# Polr3f – DNA-directed RNA polymerase III subunit RPC6, Rattus norvegicus

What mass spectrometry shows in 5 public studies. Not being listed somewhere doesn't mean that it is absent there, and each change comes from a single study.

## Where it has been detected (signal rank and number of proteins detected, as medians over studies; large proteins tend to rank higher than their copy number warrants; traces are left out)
cultured neuronal cells; no. 2400 of 6300 (1 study)
heart primordium; no. 3600 of 7200 (1 study)
primitive heart tube; no. 3800 of 7100 (1 study)
bone marrow mesenchymal stromal cells; no. 3900 of 7300 (1 study)
neurointermediate lobe of pituitary; no. 4100 of 6800 (1 study)
INS-1E cells; no. 6400 of 10000 (1 study)